Title: 2-Methoxybenzoic acid

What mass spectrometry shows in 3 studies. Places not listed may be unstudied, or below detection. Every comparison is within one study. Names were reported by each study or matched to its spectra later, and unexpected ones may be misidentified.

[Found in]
liver (Macaca fascicularis) [1 study]
blood serum (Macaca fascicularis) [1 study]
hepatic portal vein serum (Macaca fascicularis) [1 study]
leaf (Oryza sativa) [1 study]
urine (Rattus norvegicus) [1 study]